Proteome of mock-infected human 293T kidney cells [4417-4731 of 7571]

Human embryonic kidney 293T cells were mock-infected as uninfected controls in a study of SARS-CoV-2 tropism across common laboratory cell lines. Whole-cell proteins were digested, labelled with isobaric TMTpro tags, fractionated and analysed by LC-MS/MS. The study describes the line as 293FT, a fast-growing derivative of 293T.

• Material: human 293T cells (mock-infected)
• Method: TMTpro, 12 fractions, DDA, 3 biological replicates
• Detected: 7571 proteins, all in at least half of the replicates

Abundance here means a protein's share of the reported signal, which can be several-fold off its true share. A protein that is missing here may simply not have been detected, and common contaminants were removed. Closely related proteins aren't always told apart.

4417. MAGED1: 14 ppm
4418. RAB32: 14 ppm
4419. TRIM26: 14 ppm
4420. SLC25A18: 14 ppm
4421. MRPL55: 14 ppm
4422. SYP: 14 ppm
4423. FUT8: 14 ppm
4424. RAPGEF6: 14 ppm
4425. SLC6A15: 14 ppm
4426. PPP4R3B: 14 ppm
4427. SLC38A10: 14 ppm
4428. SATB2: 14 ppm
4429. STARD7: 14 ppm
4430. RPP25L: 14 ppm
4431. CNOT7: 14 ppm
4432. TSC2: 14 ppm
4433. MTNAP1: 14 ppm
4434. NAA16: 14 ppm
4435. AMDHD2: 14 ppm
4436. NEDD1: 14 ppm
4437. IKBKG: 14 ppm
4438. ACADS: 14 ppm
4439. HOMER1: 14 ppm
4440. GTF2E1: 14 ppm
4441. USP28: 14 ppm
4442. SCAMP2: 14 ppm
4443. LDAH: 13 ppm
4444. RAB11FIP5: 13 ppm
4445. TLN2: 13 ppm
4446. SPPL2A: 13 ppm
4447. SMG9: 13 ppm
4448. PLXNB1: 13 ppm
4449. DHX34: 13 ppm
4450. GTF2H1: 13 ppm
4451. TOP3B: 13 ppm
4452. PIP4K2B: 13 ppm
4453. GPN1: 13 ppm
4454. C3orf38: 13 ppm
4455. HSF1: 13 ppm
4456. THBS1: 13 ppm
4457. MTM1: 13 ppm
4458. KDM4A: 13 ppm
4459. RRN3: 13 ppm
4460. FLVCR1: 13 ppm
4461. TMED8: 13 ppm
4462. SARAF: 13 ppm
4463. ABCB6: 13 ppm
4464. MYO19: 13 ppm
4465. CREBBP: 13 ppm
4466. POLG: 13 ppm
4467. ANKZF1: 13 ppm
4468. BEND3: 13 ppm
4469. PHKB: 13 ppm
4470. STK10: 13 ppm
4471. MID1IP1: 13 ppm
4472. NMNAT1: 13 ppm
4473. MTERF3: 13 ppm
4474. ISG15: 13 ppm
4475. ACAD10: 13 ppm
4476. HSPA12A: 13 ppm
4477. LSM5: 13 ppm
4478. CC2D1B: 13 ppm
4479. TTC9C: 13 ppm
4480. NFYC: 13 ppm
4481. EPCAM: 13 ppm
4482. SNUPN: 13 ppm
4483. VAMP8: 13 ppm
4484. AFG2B: 13 ppm
4485. RANBP6: 13 ppm
4486. RXRB: 13 ppm
4487. OCIAD2: 13 ppm
4488. DPY19L1: 13 ppm
4489. ATF2: 13 ppm
4490. S100A8: 13 ppm
4491. SIPA1L1: 13 ppm
4492. ATRAID: 13 ppm
4493. TEX30: 13 ppm
4494. FAM83D: 13 ppm
4495. OTUD6B: 13 ppm
4496. CSNK1D: 13 ppm
4497. ARID1B: 13 ppm
4498. KCTD3: 13 ppm
4499. POLR3G: 13 ppm
4500. WASH2P: 13 ppm
4501. MLH1: 13 ppm
4502. TMEM120A: 13 ppm
4503. GLMP: 13 ppm
4504. KANSL3: 13 ppm
4505. CANT1: 13 ppm
4506. CFI: 13 ppm
4507. DUSP9: 13 ppm
4508. TOR3A: 13 ppm
4509. CASP2: 13 ppm
4510. ITPK1: 13 ppm
4511. KLF16: 13 ppm
4512. ATAT1: 13 ppm
4513. CHST14: 13 ppm
4514. INO80: 13 ppm
4515. VPS28: 13 ppm
4516. NCS1: 13 ppm
4517. ANAPC16: 13 ppm
4518. ZNF451: 13 ppm
4519. ARL14EP: 13 ppm
4520. SNX18: 13 ppm
4521. PARG: 13 ppm
4522. MFSD10: 13 ppm
4523. TRAPPC12: 13 ppm
4524. ATG9A: 13 ppm
4525. BRAP: 13 ppm
4526. PAIP2: 13 ppm
4527. CEP78: 13 ppm
4528. TTC39C: 13 ppm
4529. DOCK4: 13 ppm
4530. HDHD3: 13 ppm
4531. AZGP1: 13 ppm
4532. RMND5A: 13 ppm
4533. MED25: 13 ppm
4534. BRPF1: 13 ppm
4535. SP3: 13 ppm
4536. RBM33: 13 ppm
4537. DAB2: 13 ppm
4538. COX19: 13 ppm
4539. WASHC3: 13 ppm
4540. PIK3R2: 13 ppm
4541. MICU2: 13 ppm
4542. ACAD8: 13 ppm
4543. RPS27L: 13 ppm
4544. TAX1BP3: 13 ppm
4545. TFAP2A: 13 ppm
4546. PIGA: 13 ppm
4547. RANBP10: 13 ppm
4548. PATZ1: 13 ppm
4549. BIN1: 13 ppm
4550. PDE4DIP: 12 ppm
4551. IGSF1: 12 ppm
4552. GSTCD: 12 ppm
4553. RABGEF1: 12 ppm
4554. CDS2: 12 ppm
4555. YIPF5: 12 ppm
4556. NGLY1: 12 ppm
4557. VAV2: 12 ppm
4558. PRR12: 12 ppm
4559. GTF2H2: 12 ppm
4560. DCTN3: 12 ppm
4561. DGCR8: 12 ppm
4562. RAB29: 12 ppm
4563. TBC1D23: 12 ppm
4564. KATNA1: 12 ppm
4565. LSR: 12 ppm
4566. PSEN1: 12 ppm
4567. BTBD2: 12 ppm
4568. ZCRB1: 12 ppm
4569. CDH17: 12 ppm
4570. IRF3: 12 ppm
4571. CLASRP: 12 ppm
4572. DPCD: 12 ppm
4573. CDCA3: 12 ppm
4574. FAM32A: 12 ppm
4575. POMK: 12 ppm
4576. BRMS1: 12 ppm
4577. ALG11: 12 ppm
4578. WDR44: 12 ppm
4579. XIAP: 12 ppm
4580. SIX1: 12 ppm
4581. STX17: 12 ppm
4582. CARMIL1: 12 ppm
4583. TFB2M: 12 ppm
4584. SMAP2: 12 ppm
4585. REEP6: 12 ppm
4586. TENM3: 12 ppm
4587. PPP2R5E: 12 ppm
4588. CUL7: 12 ppm
4589. BCAS3: 12 ppm
4590. TMUB1: 12 ppm
4591. MAX: 12 ppm
4592. OTUD5: 12 ppm
4593. TUBGCP4: 12 ppm
4594. UBAC1: 12 ppm
4595. LRRC8C: 12 ppm
4596. ATF7IP: 12 ppm
4597. THEM4: 12 ppm
4598. BRCA2: 12 ppm
4599. SOWAHC: 12 ppm
4600. STK11IP: 12 ppm
4601. DCTN5: 12 ppm
4602. GOSR2: 12 ppm
4603. YOD1: 12 ppm
4604. TAF7: 12 ppm
4605. B4GALT1: 12 ppm
4606. DTNA: 12 ppm
4607. ZKSCAN8: 12 ppm
4608. TTC28: 12 ppm
4609. FBXO3: 12 ppm
4610. TUBAL3: 12 ppm
4611. BRD7: 12 ppm
4612. SOAT2: 12 ppm
4613. LAMA5: 12 ppm
4614. SNX33: 12 ppm
4615. DCP2: 12 ppm
4616. SRGAP2: 12 ppm
4617. TBC1D24: 12 ppm
4618. ITSN2: 12 ppm
4619. PDZD8: 12 ppm
4620. RRAS: 12 ppm
4621. PAPOLG: 12 ppm
4622. RAP2B: 12 ppm
4623. MOCS3: 12 ppm
4624. HIKESHI: 12 ppm
4625. PDXK: 12 ppm
4626. UBTD2: 12 ppm
4627. TMEM177: 12 ppm
4628. FOXRED2: 12 ppm
4629. RBMXL1: 12 ppm
4630. RBSN: 12 ppm
4631. LMCD1: 12 ppm
4632. COG7: 12 ppm
4633. GDE1: 12 ppm
4634. HIF1AN: 12 ppm
4635. PPP1R9A: 12 ppm
4636. CAMSAP2: 12 ppm
4637. RASAL2: 12 ppm
4638. COA1: 12 ppm
4639. GCHFR: 12 ppm
4640. NCAPH2: 12 ppm
4641. IKBKB: 12 ppm
4642. YIPF6: 12 ppm
4643. VPS13A: 12 ppm
4644. WDR45: 12 ppm
4645. WEE1: 11 ppm
4646. ZNF512B: 11 ppm
4647. MPDU1: 11 ppm
4648. CCPG1: 11 ppm
4649. ARHGAP18: 11 ppm
4650. CEBPB: 11 ppm
4651. KLHDC4: 11 ppm
4652. URI1: 11 ppm
4653. MAP7: 11 ppm
4654. MCC: 11 ppm
4655. ZNRD2: 11 ppm
4656. AMMECR1: 11 ppm
4657. COCH: 11 ppm
4658. SH3BP5: 11 ppm
4659. RNASEH1: 11 ppm
4660. SREBF2: 11 ppm
4661. INTS10: 11 ppm
4662. UGT1A6: 11 ppm
4663. CCN2: 11 ppm
4664. SYF2: 11 ppm
4665. PTP4A2: 11 ppm
4666. RALGAPB: 11 ppm
4667. CUX1: 11 ppm
4668. TSC22D2: 11 ppm
4669. VRK3: 11 ppm
4670. BRCC3: 11 ppm
4671. NF2: 11 ppm
4672. DRAP1: 11 ppm
4673. NUDT4: 11 ppm
4674. CD55: 11 ppm
4675. DUSP12: 11 ppm
4676. GPR89B: 11 ppm
4677. DHRS1: 11 ppm
4678. METTL2B: 11 ppm
4679. RFX1: 11 ppm
4680. ZNF292: 11 ppm
4681. ATG16L1: 11 ppm
4682. THADA: 11 ppm
4683. POLR3D: 11 ppm
4684. ZGPAT: 11 ppm
4685. HSPA6: 11 ppm
4686. COMMD2: 11 ppm
4687. SIRPA: 11 ppm
4688. MED27: 11 ppm
4689. DESI1: 11 ppm
4690. MCEE: 11 ppm
4691. MCL1: 11 ppm
4692. STIM2: 11 ppm
4693. BTN2A1: 11 ppm
4694. POM121C: 11 ppm
4695. KIAA1143: 11 ppm
4696. FCHO2: 11 ppm
4697. RNASEH2C: 11 ppm
4698. SLC19A1: 11 ppm
4699. TDRD7: 11 ppm
4700. MED18: 11 ppm
4701. SLC30A5: 11 ppm
4702. FOCAD: 11 ppm
4703. TTC7B: 11 ppm
4704. NR3C1: 11 ppm
4705. GPC6: 11 ppm
4706. NDUFAF5: 11 ppm
4707. CENPU: 11 ppm
4708. FOXP4: 11 ppm
4709. RPTOR: 11 ppm
4710. HSD17B7: 11 ppm
4711. JAGN1: 11 ppm
4712. BUD13: 11 ppm
4713. SHPRH: 11 ppm
4714. GAMT: 11 ppm
4715. WBP4: 11 ppm
4716. SLC7A1: 11 ppm
4717. SGF29: 11 ppm
4718. ZBTB40: 11 ppm
4719. MGRN1: 11 ppm
4720. TXNDC16: 11 ppm
4721. SPC25: 11 ppm
4722. NUBP1: 11 ppm
4723. ARHGAP12: 11 ppm
4724. LPP: 11 ppm
4725. ELOVL5: 11 ppm
4726. WRN: 11 ppm
4727. EIF2AK4: 11 ppm
4728. PIK3C3: 11 ppm
4729. PEX6: 11 ppm
4730. APOBEC3B: 11 ppm
4731. KANK1: 11 ppm